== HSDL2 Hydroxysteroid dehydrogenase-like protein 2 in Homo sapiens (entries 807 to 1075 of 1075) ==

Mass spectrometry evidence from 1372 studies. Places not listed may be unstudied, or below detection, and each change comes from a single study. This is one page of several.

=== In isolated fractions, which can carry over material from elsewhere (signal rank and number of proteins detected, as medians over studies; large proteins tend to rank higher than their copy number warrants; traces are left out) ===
LAPC-4 cells, extracellular vesicles	no. 560 of 5600 (1 study)
brain, sarkosyl-insoluble fraction	no. 380 of 2500 (1 study)
HAP1 cells, mitochondria	no. 420 of 2700 (1 study)
MOLM-13 cells, mitochondria	no. 370 of 2100 (1 study)
fibroblasts, organelles (Homo sapiens with Murine respirovirus)	no. 680 of 6700 (1 study)
MDA-MB-231 cells, membranes	no. 540 of 4300 (1 study)
spinal cord, synaptoneurosomes	no. 620 of 5500 (1 study)
K562 cells, mitochondria soluble fraction	no. 400 of 2200 (1 study)
HEK293F cells, microsomes	no. 510 of 3500 (1 study)
HCT116 cells, mitochondria	no. 270 of 1000 (1 study)
K562 cells, mitochondria	no. 490 of 3100 (1 study)
liver, RIPA-soluble fraction	no. 420 of 2200 (1 study)
HEK293 cells, mitochondria	no. 480 of 2900 (7 studies, 81 to 1500)
substantia nigra, synaptosomes	no. 290 of 1100 (1 study)
MDA-MB-231 cells, nucleus	no. 630 of 4600 (1 study)
foreskin fibroblasts, cytoplasm	no. 740 of 5900 (1 study)
pancreatic stellate cells, cell surface	no. 410 of 1800 (1 study)
glomerulus, cellular fraction	no. 470 of 2300 (1 study)
glioblastoma cells, mitochondria-associated membranes	no. 900 of 7500 (1 study)
kidney tubulointerstitium, cellular fraction	no. 470 of 2000 (1 study)
liver, microsomes	no. 650 of 3800 (1 study)
fibroblasts, nucleus	no. 890 of 6600 (1 study)
cerebral cortex, sarkosyl-insoluble fraction	no. 470 of 1800 (1 study)
SK-BR-3 cells, membranes	no. 560 of 2500 (1 study)
kidney tubulointerstitium, extracellular matrix-enriched fraction	no. 450 of 1500 (1 study)
fibroblasts, nucleus (Homo sapiens with Murine respirovirus)	no. 940 of 6600 (1 study)
cerebral cortex, synaptoneurosomes	no. 850 of 5400 (1 study)
U2OS cells, mitochondria-enriched membranes	no. 730 of 3900 (1 study)
liver, RIPA-insoluble fraction	no. 460 of 1600 (1 study)
HEK293F cells, cytoplasm	no. 900 of 5700 (1 study)
Caco-2 cells, membranes	no. 610 of 2600 (1 study)
HEK293T cells, REEP5-positive ER membrane vesicles	no. 730 of 3700 (1 study)
HEK293 cells, nucleoplasm	no. 760 of 3700 (2 studies, 710 to 810)
16HBE14o- cells, microvesicles	no. 780 of 3800 (1 study)
SiHa cells, cytoplasm	no. 600 of 2200 (1 study)
kidney organoids, extracellular matrix	no. 770 of 3500 (1 study)
Huh7 cells, cytoplasm	no. 1000 of 5700 (1 study)
Caco-2 cells, culture medium	no. 590 of 2000 (1 study)
N/TERT keratinocytes, cell surface	no. 710 of 2800 (1 study)
angular gyrus, Sarkosyl-soluble fraction	no. 900 of 4000 (1 study)
kidney organoids, cellular fraction	no. 940 of 4100 (1 study)
U2OS cells, mitochondrial membranes	no. 880 of 3600 (1 study)
T128 cells, cell surface	no. 820 of 2800 (1 study)
white matter, extracellular vesicles	no. 930 of 3500 (1 study)
HEK293 cells, soluble fraction	no. 1100 of 4300 (1 study)
HCT116 cells, nucleus	no. 1200 of 4700 (1 study)
pancreatic cancer cell lines, cell surface	no. 1000 of 3600 (1 study)
hippocampus, RIPA buffer extract	no. 1100 of 4200 (1 study)
engineered vascular tissue, ECM-enriched extract (guanidine)	no. 1700 of 7800 (1 study)
metastatic melanoma tissue, extracellular vesicles	no. 1600 of 6000 (1 study)
HEK293T cells, microsomes	no. 1600 of 6400 (1 study)
K562 cells, NP-40-soluble fraction	no. 1600 of 5400 (1 study)
engineered vascular tissue, soluble extract	no. 2000 of 8100 (1 study)
IMR-90 cells, soluble fraction	no. 1900 of 7100 (1 study)
angular gyrus, sarkosyl-insoluble fraction	no. 2200 of 7500 (1 study)

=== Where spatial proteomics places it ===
mitochondrion	NCI-H1975 cells, NCI-H2009 cells, Flp-In 293 cells, MRC-5 cells, fibroblasts, HFFF2 cells, U2OS cells, liver, SGBS adipocytes, iNeurons, iPSC-CMs, A549 cells

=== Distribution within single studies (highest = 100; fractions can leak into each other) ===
endometrium cancer cell lines 100, liver cancer cell lines 98, prostate cancer cell lines 90, biliary tract cancer cell lines 86, down to haematopoietic and lymphoid cancer cell lines 33
hCMEC/D3 cells plasma membrane 100, hCMEC/D3 cells crude membranes 88, HBMEC/ciB cells crude membranes 45, HBMEC/ciB cells plasma membrane 42
HCC1937 cells 100, SK-BR-3 cells 91, HCC70 cells 73, HCC1187 cells 71, down to HCC1569 cells 52
HCC1419 cells 100, T47D cells 85, BT-20 cells 78, CAL-51 cells 75, down to MCF7 cells 55
HCC1937 cells 100, SUM185PE cells 61, MDA-MB-231 cells 61, HCC2157 cells 48, down to MDA-MB-453 cells 34
hepatocytes 100, Kupffer cells 16, hepatic stellate cells 6, liver sinusoidal endothelial cells 2
foreskin fibroblasts 100, embryoid bodies 43, induced pluripotent stem cells 35
HT-29 cells 100, RKO cells 43, induced pluripotent stem cells 18
EBV B lymphoblastoid cells cell surface 100, RS4;11 cells cell surface 90, KOPN-8 cells cell surface 41, REH cells cell surface 38, down to BEL-1 cells cell surface 21
HL-60 cells 100, MM1 cells 98, Mono-Mac-6 cells 94, OCI-AML3 cells 92, down to PL-21 cells 23
G-361 cells 100, A375 cells 72, RPMI-7951 cells 47, SK-MEL-1 cells 46, down to SH-4 cells 42
TALL-104 cells 100, ALL-SIL cells 90, Kasumi-10 cells 78, KARPAS-45 cells 71, down to TANOUE cells 33
KYSE-270 cells 100, SU.86.86 cells 48, TT cells 28, COR-L24 cells 16
foreskin fibroblasts 100, embryonic stem cells 37, 2102Ep cells 21
Caco-2 cells membranes 100, SK-BR-3 cells membranes 86, PNT2 cells membranes 25
NUGC cells 100, MKN cells 70, HFE cells 47
adipocytes 100, white adipose tissue 94, stromal vascular fraction 46
HepG2 cells 100, HuH-1 cells 90, SNU-387 cells 75, HuH-6 cells 69, down to PH5CH hepatocytes 23
NCI-H1975 cells 100, K562 cells 37, NCI-H2030 cells 37, Jurkat cells 37, down to SK-MEL-147 cells 23
HPAC cells 100, AsPC-1 cells 80, PANC-1 cells 33, MIA PaCa-2 cells 32, down to SW1990 cells 30
HepG2 cells 100, HuH-1 cells 90, SNU-387 cells 75, Huh-6 cells 69, down to PH5CH-LTm cells 20
SK-OV-3 cells 100, CaOV3 cells 85, KURAMOCHI cells 54, IGROV1 cells 43, down to ES-2 cells 26
fractions of neural stem cells: cytosol 100, whole 81, nucleus 32
MCF-12F cells mitochondria 100, MDA-MB-231 cells mitochondria 55, T47D cells mitochondria 6
fractions of HEK293T cells: REEP5-positive ER membrane vesicles 100, microsomes 42, whole 36
fractions of MDA-MB-231 cells: motile vesicles 100, blebbisomes 59, small extracellular vesicles 10, large extracellular vesicles 8

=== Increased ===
human A549 lung adenocarcinoma cells | bleomycin (60 ug/mL, 72 h) vs DMSO control | 1.7x (n=5)
human ASC/TERT1 adipose-derived mesenchymal stem cells carrying an empty vector | osteogenic induction for 14 days vs growth medium (day 0), mock control cells | 1.9x (n=3)
human ASC/TERT1 adipose-derived mesenchymal stem cells carrying a control shRNA vector | osteogenic induction for 14 days vs growth medium (day 0), control shRNA cells | 2x (n=3)
human cerebral organoids derived from stem cells | day 25 vs day 0 of differentiation | 1.3x (n=4)
human cerebral organoids derived from stem cells | day 43 vs day 0 of differentiation | 1.4x (n=4)
human cerebral organoids derived from stem cells | day 120 vs day 0 of differentiation | 1.3x (n=4)
human colorectal cancer patient-derived organoid cells | IKKα knockout vs wild type | 2.3x (n=3)
10-week cortical organoids differentiated from human induced pluripotent stem cells vs human induced pluripotent stem cells (UCLiOO017-A-1 line) | cortical organoids (IDMA medium) vs undifferentiated iPSCs | 7.4x (n=3)
10-week cortical organoids differentiated from human induced pluripotent stem cells vs human induced pluripotent stem cells (UCLiOO017-A-1 line) | cortical organoids (BrainPhys medium) vs undifferentiated iPSCs | 9.8x (n=3)
normal human dermal fibroblasts cultured in vitro | conversion into adipocyte-like cells vs non-converted fibroblasts | 1.9x (n=6)
human neocortex-derived neuroepithelial stem cell cultures | 30 days of differentiation vs undifferentiated stem cells | 2.8x (n=3)
human neocortex-derived neuroepithelial stem cell cultures | 60 days of differentiation vs undifferentiated stem cells | 4.2x (n=3)
human neocortex-derived neuroepithelial stem cell cultures | 90 days of differentiation vs undifferentiated stem cells | 4.4x (n=3)
human neocortex-derived neuroepithelial stem cell cultures | 120 days of differentiation vs undifferentiated stem cells | 5.5x (n=2)
adipocytes differentiated in culture from stromal vascular fraction cells of human subcutaneous adipose tissue | rosiglitazone vs solvent control | 13x (n=7)
embryoid bodies differentiated from human HS980 embryonic stem cells vs human HS980 embryonic stem cells | embryoid body differentiation vs undifferentiated stem cells | 1.4x (n=3)
patient-derived GNS166 glioma stem cells | 5 µM DDI199 (48 h) vs untreated | 1.7x (n=3)
patient-derived GNS166 glioma stem cells cultured as adherent neural stem cell cultures | 5 µM FRB44 vs untreated | 1.8x (n=4)
patient-derived GNS166 glioma stem cells cultured as adherent neural stem cell cultures | 5 µM FRB56 vs untreated | 1.8x (n=4)
human GSC456 glioblastoma stem cells | YRDC knockdown vs control knockdown, both in high threonine medium | 1.6x (n=4)
human HCC827 lung adenocarcinoma cells | gefitinib-resistant HCC827/GR vs parental HCC827 | 2.6x (n=3)
human HEK293 cells | MRPS27 knockout vs wild type | 1.6x (n=4)
human hematopoietic stem cells cultured ex vivo | day 11 vs day 7 of culture | 2x (n=4)
human induced pluripotent stem cells undergoing hepatogenic differentiation | day 12 of HC3X differentiation vs day 0 undifferentiated | 29x (n=4)
human HL-60 acute myeloid leukemia cells | venetoclax-azacitidine resistant subline vs parental | 1.7x (n=4)
human HL-60 clone 15 cells | sodium butyrate (0.5 mM, 5 days) vs undifferentiated | 1.8x (n=4)
human HL-60 clone 15 cells | sodium butyrate plus IL-5 (5 days) vs undifferentiated | 2x (n=4)
human HMC3 microglial cells | Torin2 (24 h) vs DMSO | 1.5x (n=3)
human HT-1080 fibrosarcoma cells | miR-940 overexpression vs control pre-miR transfection | 1.9x (n=4)
human imBMEP-A immortalized bone marrow erythroid progenitor cells | day 7 vs day 0 of differentiation | 1.5x (n=8)
NP-40-insoluble fraction of human IMR90 lung fibroblasts | replicative senescent vs proliferative | 1.9x (n=4)
NP-40-insoluble fraction of human IMR90 lung fibroblasts | replicative senescent vs proliferative, both ATP-supplemented | 1.7x (n=4)
NP-40-soluble fraction of human IMR90 lung fibroblasts | replicative senescent vs proliferative, both ATP-supplemented | 1.5x (n=4)
total lysate of human IMR90 lung fibroblasts | replicative senescent vs proliferative | 1.5x (n=4)
proliferative early-passage human IMR90 lung fibroblasts | Inflachromene (5 days) vs untreated | 2x (n=3)
induced hepatocytes differentiated from human iPSCs in culture vs human induced pluripotent stem cells | induced hepatocytes vs iPSCs, both control | 5.5x (n=5)
human hiPSC-derived Ngn2-induced neurons vs human hiPSCs | Ngn2-induced neurons (18 days) vs hiPSCs | 2.8x (n=2)
H9 human embryonic stem cells differentiating into induced neurons by NGN2 induction | day 8 vs day 0 of neuronal differentiation | 1.6x (n=2)
H9 human embryonic stem cells differentiating into induced neurons by NGN2 induction | day 10 vs day 0 of neuronal differentiation | 1.8x (n=2)
small extracellular vesicles from the supernatant of human iPSC-derived astrocytes | JC polyomavirus infection (day 14) vs mock infection | 2.3x (n=4)
human iPSC-derived cardiomyocytes | day 60 vs day 5 of maturation, wild type | 12x (n=3)
human iPSC-derived cardiomyocytes | day 60 vs day 5 of maturation, cTnC D65A mutant | 8.6x (n=3)
human induced pluripotent stem cells differentiated into keratinocytes in culture | day 17 of differentiation vs day 0 | 2.2x (n=5)
human NGN3-inducible iPSC-derived neurons (NGN3m line) differentiated in culture | day 5 vs day 0 of doxycycline-induced NGN3 differentiation | 1.5x (n=3)
human NGN3-inducible iPSC-derived neurons (NGN3m line) differentiated in culture | day 5 vs day 3 of doxycycline-induced NGN3 differentiation | 1.5x (n=3)
human Ff-I01 iPSCs differentiated into hepatocyte-like cells in 2D culture | day 9 of differentiation vs day 0 iPSCs | 1.3x (n=3)
human Ff-I01 iPSCs differentiated into hepatocyte-like cells in 2D culture | day 11 of differentiation vs day 0 iPSCs | 2.1x (n=3)
human Ff-I01 iPSCs differentiated into hepatocyte-like cells in 2D culture | day 13 of differentiation vs day 0 iPSCs | 6.7x (n=3)
human Ff-I01 iPSCs differentiated into hepatocyte-like cells in 2D culture | day 17 of differentiation vs day 0 iPSCs | 31x (n=2)
human Ff-I01 iPSCs differentiated into hepatocyte-like cells in 2D culture | day 21 of differentiation vs day 0 iPSCs | 23x (n=3)
human jejunal enteroids derived from adult stem cells | apical-out suspension culture vs Matrigel culture, both in differentiation medium for 6 days | 1.7x (n=4)
immortalized human KM155C25 skeletal muscle satellite cells | differentiation day 3 (72 h) vs proliferating myoblasts (day -1) | 1.3x (n=3)
immortalized human KM155C25 skeletal muscle satellite cells | differentiation day 4 (96 h) vs proliferating myoblasts (day -1) | 1.4x (n=3)
fresh-frozen tumour tissue from patients with liver or bile duct cancers | hepatocellular carcinoma vs intrahepatic cholangiocarcinoma on normal liver | 5.5x (n=6)
human LNCaP cells | compound T (48 h) vs DMSO | 1.6x (n=3)
human MDA-MB-231 breast cancer cells | palbociclib (7 days) vs DMSO, in serum-containing medium | 1.4x (n=2)
human MDA-MB-231 breast cancer cells | palbociclib (7 days) vs DMSO, serum-free medium for the last 24 h | 1.5x (n=3)
primary human myotubes differentiated in culture from skeletal muscle myoblasts in serum-free medium | day 10 vs day 1 of differentiation, with IGF1 | 1.6x (n=4)
human NB1 neuroblastoma cells | ALKAL2 with lorlatinib vs ALKAL2 alone, 24 h | 1.3x (n=2)
neural progenitor cells differentiated from human induced pluripotent stem cells vs human induced pluripotent stem cells | neural progenitor cells vs pluripotent stem cells | 2x (n=6)
human PANC-1 pancreatic cancer cells | RMC-7977 (168 h) vs DMSO | 1.6x (n=3)
pancreatic cells differentiated in vitro from human embryonic stem cell line HUES8 | day 59 duct-like organoids vs day 13 pancreatic progenitors | 1.7x (n=3)
human PaTu-8988T pancreatic cancer cells | 5 uM brequinar (24 h) vs DMSO | 1.3x (n=3)
single human PC3 prostate cancer cells | cisplatin-induced drug-resistant cells vs parental | 1.6x (n=72)
human RPE1 cells arrested in G1 with palbociclib | enlarged cells vs contact-inhibited cells, both in palbociclib for 6 days | 1.4x (n=3)
human RPTEC/TERT1 renal proximal tubular epithelial cells | FLCN knockout vs FLCN wild-type | 2.7x (n=3)
in vitro differentiated human SGBS adipocytes | rosiglitazone vs DMSO (8 days) | 1.6x (n=3)
human SH-SY5Y neuroblastoma cells infected with Trypanosoma cruzi | ST8Sia2 siRNA silencing vs transfection reagent alone, both infected with T. cruzi | 1.7x (n=3)
human SH-SY5Y neuroblastoma cells | retinoic acid in 10% FBS for 6 days vs undifferentiated | 1.7x (n=3)
human SH-SY5Y neuroblastoma cells | differentiation for 10 days vs undifferentiated, wild type | 1.5x (n=3)
vastus lateralis skeletal muscle of adult men | long-term endurance training vs untrained, in men | 1.3x (n=9)
patient-derived SU-DIPGXIII diffuse midline glioma cells | FB23-2 (8 µM, 24 h) vs DMSO | 1.7x (n=3)
human SUM159 breast cancer cells | MZ1-resistant vs parental | 2.5x (n=4)
human SW620 colorectal adenocarcinoma cells vs human SW480 colorectal adenocarcinoma cells | SW620 vs SW480 cells | 1.4x (n=3)
laser-microdissected grey matter of temporal cortex from human post-mortem brain | semantic dementia vs non-demented controls | 1.6x (n=22)
PMA-differentiated human THP-1 macrophages | MVA infection (12 h) vs mock-infected (12 h) | 1.3x (n=2)
PMA-differentiated human THP-1 macrophages | MVA infection with cytosine arabinoside (12 h) vs mock-infected (12 h) | 1.3x (n=2)
PMA-differentiated human THP-1 macrophages vs human THP-1 cells | PMA-differentiated M0 macrophages vs undifferentiated THP-1 monocytes | 2.4x (n=3)
human U251 glioblastoma cells under continuous temozolomide treatment | temozolomide for 6 days vs untreated | 1.6x (n=5)
human U937 promonocytic cells | DON vs untreated | 1.3x (n=3)
human U937 promonocytic cells | DON plus prostratin vs untreated | 1.3x (n=3)
human WERI-RB1 retinoblastoma cells | etoposide-resistant WERI-ETOR vs parental WERI-RB1 | 1.6x (n=5)

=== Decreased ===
human A1847 ovarian cancer cells | thalidomide-degrader-resistant vs parental | 2.5x (n=4)
ascending colon biopsies from pediatric patients | Crohn's disease affected area vs control | 1.8x (n=32)
ascending colon biopsies from pediatric patients | ulcerative colitis affected area vs control | 2.3x (n=30)
primary B cells isolated from human peripheral blood and cultured | EBV infection (2 days) vs uninfected | 1.6x (n=3)
primary B cells isolated from human peripheral blood and cultured | EBV infection (4 days) vs uninfected | 1.5x (n=3)
engineered cardiac microtissues from human embryonic stem cell-derived cardiomyocytes and fibroblasts | hESC-macrophage engraftment vs no macrophages, day 3 | 1.5x (n=7)
colorectal carcinoma tissue vs colorectal adenoma tissue | colorectal cancer vs adenoma | 1.9x (n=30)
human HCT116 colorectal cancer cells | CSC-enriched spheroids in serum-free 3D culture vs adherent parental cells in serum-containing medium | 2.3x (n=3)
hepatic progenitor cells (day 9 of differentiation) derived from human embryonic stem cells | HNF4A DNA-binding domain deletion vs wild type, at day 9 | 9x (n=4)
immature hepatocytes (day 16 of differentiation) derived from human embryonic stem cells | HNF4A DNA-binding domain deletion vs wild type, at day 16 | 8.6x (n=4)
H9 human embryonic stem cells differentiating into induced neurons by NGN2 induction | day 1 vs day 0 of neuronal differentiation | 1.6x (n=2)
H9 human embryonic stem cells differentiating into induced neurons by NGN2 induction | day 2 vs day 0 of neuronal differentiation | 1.4x (n=2)
human induced pluripotent stem cells 201B7 vs human dermal fibroblasts HDF1388 in culture | iPSC 201B7 vs parental dermal fibroblasts | 4.5x (n=3)
laser-microdissected inner epidermis (excluding stratum corneum) of human skin biopsies | lesional psoriasis skin vs healthy control skin | 1.5x (n=8)
human KOLF2.1J iPSCs differentiated into neurons in culture | day 14 of neuronal differentiation vs undifferentiated iPSCs | 2x (n=5)
human KOLF2.1J iPSCs differentiated into neurons in culture | day 21 of neuronal differentiation vs undifferentiated iPSCs | 2.1x (n=5)
human KOLF2.1J iPSCs differentiated into neurons in culture | day 28 of neuronal differentiation vs undifferentiated iPSCs | 2.2x (n=5)
adjacent non-tumour kidney tissue from patients with chromophobe renal cell carcinoma | chromophobe renal cell carcinoma tumour vs adjacent healthy kidney tissue | 1.6x (n=10)
formalin-fixed paraffin-embedded kidney explant tissue from humans | diabetic kidney disease vs non-diseased kidney | 1.6x (n=5)
kidney organoids differentiated from human induced pluripotent stem cells | day 34 vs day 22 of differentiation | 2.1x (n=3)
formalin-fixed paraffin-embedded liver tissue from patients with hepatocellular carcinoma | lymphocyte-rich hepatocellular carcinoma vs adjacent normal tissue | 1.9x (n=13)
RIPA-soluble protein fraction of human liver tissue | severe alcohol-related hepatitis vs healthy liver | 1.8x (n=11)
RIPA-soluble protein fraction of human liver tissue | alcohol-related cirrhosis vs healthy liver | 1.6x (n=11)
RIPA-insoluble protein fraction of human liver tissue | severe alcohol-related hepatitis vs healthy liver | 1.6x (n=11)
human LUHMES cells differentiated towards neurons in culture | day 15 of differentiation vs day 0, wild type | 1.6x (n=3)
lung tissue of non-small cell lung cancer patients | lung tumor vs normal tumor-adjacent tissue | 2.1x (n=25)
early-stage non-small cell lung cancer tumours | squamous cell carcinoma vs adenocarcinoma | 1.3x (n=32)
human MCF7 breast cancer cells | long-term estrogen-deprived (LTED) vs parental, both serum-starved and unstimulated | 1.9x (n=3)
human MCF7 breast cancer cells | long-term estrogen-deprived (LTED) cells in their own estrogen-free medium vs parental cells in normal medium | 2x (n=3)
human MCF7 breast cancer cells | long-term estrogen deprivation vs parental regular medium | 1.7x (n=3)
human MDA-MB-231 triple-negative breast cancer cells | TR-57 (150 nM, 48 h) vs DMSO vehicle | 1.6x (n=11)
monocyte-derived myeloid cells from healthy human blood donors | CAF-induced MDSC vs immature dendritic cells | 1.7x (n=3)
formalin-fixed paraffin-embedded pancreas tissue from people | pancreatic ductal adenocarcinoma vs normal | 2x (n=9)
human pancreatic ductal adenocarcinoma cells | JWJ-01-306 (5 days) vs DMSO | 1.5x (n=3)
human pancreatic ductal adenocarcinoma cells | sotorasib plus JWJ-01-306 vs sotorasib alone (5 days) | 1.5x (n=3)
human PC3 prostate cancer cells vs human RWPE-1 benign prostate epithelial cells | PC3 prostate cancer cells vs benign RWPE-1 cells, both in MEM | 1.5x (n=3)
human PSN1 pancreatic cancer cells | JNJ-64619178 plus indisulam (96 h) vs DMSO | 1.7x (n=8)
human induced pluripotent stem cell-derived retinal pigment epithelium monolayers | 48 h after enzymatic dissociation vs undissociated monolayer | 1.5x (n=3)
full-thickness skin biopsies from leg wounds of healthy older adults | 7 days after wounding vs 1 day after wounding | 1.3x (n=14)

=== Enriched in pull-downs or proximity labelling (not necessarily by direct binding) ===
glutathione-Sepharose pull-downs from human 293T cell lysate | GST-Spike tail (1237-1273) pull-down vs GST alone | quantified only in Full tail (n=3)
anti-FLAG pull-downs from human cultured cells | TMEM126A-Flag pull-down vs wild-type control, digitonin | 2.8x (n=3)
streptavidin pull-downs of biotinylated proteins from human T-REx Flp-In HEK293 cells expressing Flag-miniTurbo | miniTurbo-NEDD4-1 proximity labeling vs miniTurbo alone | quantified only in NEDD4-1 bait (n=2)
anti-FLAG pull-downs from human HEK293 cells | FLAG-ACAD11 pull-down vs empty vector control pull-down | 3.1x (n=5)
poly(A) RNA-bound proteins from mitochondria isolated from 4-thiouridine-labelled human HEK293e cells | UV crosslinked vs non-crosslinked | quantified only in crosslinked (n=3)
anti-Strep pull-downs from human HEK293 Flp-In T-REx cells inducibly expressing SH-tagged bait | SH-SZT2 pull-down (starved) vs SH-GFP pull-down | quantified only in SZT2 starved (n=6)
streptavidin pull-downs from human HEK293 cells | BirA*Flag-tLT330 pull-down vs BirA*Flag alone | 2.7x (n=3)
streptavidin pull-downs of APEX2-labelled proteins from human HEK293 cells expressing APEX2-fused constructs | wild-type TTP-APEX2 pull-down vs GFP-APEX2 pull-down | 2.2x (n=3)
anti-Drp1 nanotrap and GFP-Trap pull-downs from soluble lysates of human HEK293 cells | Drp1 nanotrap D63 pull-down vs GFP-Trap control | quantified only in D63 nanotrap (n=3)
anti-Flag pull-downs from human HEK293T cells | Flag-p62 pull-down vs empty vector pull-down | 5x (n=3)
streptavidin pull-downs from methanol-fixed human HEK293T cells expressing profilin 1 variants, labelled in trans with antibody-APEX2 | SunTag-tagged PFN1 C71G vs untagged PFN1 C71G | 2.2x (n=3)
anti-FLAG pull-downs from human HEK293T cells | NUDT5-3xFlag pull-down vs untagged control pull-down | 2.2x (n=3, technical repeats)
RIME pull-downs from human MCF-7 cells | TRIM24 pull-down vs IgG | quantified only in MCF-7 TRIM24 (n=4)
anti-GFP pull-downs from human U2OS cells | GFP-VPS4a pull-down vs GFP control pull-down | quantified only in VPS4a bait (n=3)
surface-biotinylated proteins from human U-87 MG glioblastoma cells | biotin-labelled surface pull-down vs no-biotin control | quantified only in U87 biotin (n=3)
streptavidin pull-downs from human U87MG glioma cells | surface-biotinylated capture vs control capture, hypoxia | 4.1x (n=3)
streptavidin pull-downs from human U87MG glioma cells | endocytosed biotinylated capture vs control capture, hypoxia | 4x (n=3)

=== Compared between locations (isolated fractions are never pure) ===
Homo sapiens | embryonal carcinoma cells vs foreskin fibroblasts | 4.5x lower (n=3)
Homo sapiens | primary adipocytes vs stromal vascular fraction | 2.1x higher (n=7)
Homo sapiens | blood outgrowth endothelial cells vs umbilical vein endothelial cells, both untreated | 1.9x higher (n=3)
extracellular vesicles isolated by density gradient from postmortem brain tissue of individuals with Alzheimer's disease | density fraction 4 (endo-lysosomal-enriched EVs) vs fraction 1 (plasma membrane-enriched EVs) | 1.7x lower (n=8)
extracellular vesicles isolated by density gradient from postmortem brain tissue of individuals with Alzheimer's disease | density fraction 7 (mitochondria-enriched EVs) vs fraction 4 (endo-lysosomal-enriched EVs) | 2.9x higher (n=8)
extracellular vesicles isolated by density gradient from postmortem brain tissue of individuals with Alzheimer's disease | density fraction 8 vs fraction 1 | 2.3x higher (n=5)
archival FFPE triple-negative breast cancer tissue, laser-microdissected cellular neighborhoods | immune-enriched vs tumor-enriched cellular neighborhood | 1.6x lower (n=4)
Homo sapiens CD4+ T cells | membrane/organelle fraction vs cytosol, resting cells | 2.7x higher (n=3)
microdissected layers of human developing neocortex | cortical plate vs ventricular zone | 3.5x lower (n=4, technical repeats)
Homo sapiens | embryonic stem cells vs foreskin fibroblasts | 2.7x lower (n=3)
Homo sapiens | fibroblasts vs embryonic stem cells | 1.8x higher (n=3)
laser-capture microdissected formalin-fixed lung tissue from humans | fibroblastic foci vs IPF alveoli | 2.4x lower (n=12)
Homo sapiens | fibroblasts vs iPSCs | 2.8x higher (n=3)
Homo sapiens | foreskin fibroblasts vs H9 embryonic stem cells | 1.5x higher (n=3)
Homo sapiens | foreskin fibroblasts vs HS980 embryonic stem cells | 1.7x higher (n=3)
Homo sapiens foreskin fibroblasts | nuclear vs cytoplasmic fraction, mock-infected | 6.1x lower (n=3)
Homo sapiens plasma membrane | HBMEC/ciB vs hCMEC/D3 plasma membrane | 2.4x lower (n=3)
Homo sapiens | HCT116 vs HCT15 cells, both with BSA vehicle | 1.7x lower (n=6)
Homo sapiens HEK293F cells | nuclear fraction vs cytoplasmic fraction | 5.7x lower (n=4)
Homo sapiens | hepatic stellate cells vs hepatocytes | 15x lower (n=3)
Homo sapiens | HepG2 cells vs PH5CH hepatocytes | 4.3x higher (n=3)
Homo sapiens | HT-29 cells vs iPSCs | 5.4x higher (n=3)
Homo sapiens | Huh-7 Lunet hepatoma cells vs HEK293 cells | 1.6x higher (n=4)
Homo sapiens | HUVECs vs iPSCs | 2.3x higher (n=3)
Homo sapiens | hiPS cells vs HEK293 cells, both carrying inducible KRAB-dCas9 | 7.4x lower (n=3)
Homo sapiens | KURAMOCHI vs OVSAHO cells | 1.8x higher (n=6)
Homo sapiens | KURAMOCHI vs NIHOVCAR3 cells | 1.9x higher (n=6)
Homo sapiens | KURAMOCHI vs CAOV3 cells | 1.6x lower (n=6)
human heart tissue biopsies from patients undergoing mitral valve surgery | left atrium vs left ventricle | 2.2x lower (n=3)
Homo sapiens | liver sinusoidal endothelial cells vs hepatocytes | 42x lower (n=3)
Homo sapiens | low-density vs normal-density neutrophils, both from G-CSF-treated donors | 2.6x lower (n=6)
laser-microdissected formalin-fixed paraffin-embedded lung sections from people with idiopathic pulmonary fibrosis | blood vessels vs alveoli | 5x higher (n=3)
Homo sapiens | MCF-7 vs HEK293 cells | 2.2x higher (n=3)
extracellular vesicles from human MDA-MB-231 breast cancer cells | MoVes vs small EVs | 11x higher (n=3)
human neural stem cells | nucleus vs whole cell input | 2.6x lower (n=4)
human neural stem cells | nucleus vs cytosol | 3x lower (n=4)
Homo sapiens | hSYN1::dTomato+ neurons vs SOX2::EGFP+ progenitors at day 40 | 2x lower (n=3)
Homo sapiens | hSYN1::dTomato+ neurons vs SOX2::EGFP+ progenitors at day 60 | 1.6x lower (n=3)
Homo sapiens | hSYN1::dTomato+ neurons vs SOX2::EGFP+ progenitors at day 90 | 1.6x lower (n=3)
Homo sapiens | hSYN1::dTomato+ neurons vs SOX2::EGFP+ progenitors at day 120 | 1.9x lower (n=3)
Homo sapiens | PC3 vs 22RV1 cells, both vehicle controls in full medium | 2x higher (n=2)
Homo sapiens | RKO cells vs iPSCs | 2.3x higher (n=3)
Homo sapiens skeletal muscle | type II vs type I fibers, before training | 1.8x lower (n=12)
Homo sapiens skeletal muscle | type II vs type I fibers, before training | 1.7x lower (n=12)
Homo sapiens skeletal muscle fibers | fast-twitch vs slow-twitch fibers, before training | 2x lower (n=5)
Homo sapiens | subacromial bursa vs supraspinatus tendon | 2.7x higher (n=7)
Homo sapiens | fibroblast-like synoviocytes vs mesenchymal stromal cells | 2x higher (n=5)
Homo sapiens | type 2 vs type 1 fibres, before training | 1.5x lower (n=4)
Homo sapiens | whole adipose tissue vs stromal vascular fraction | 1.8x higher (n=7)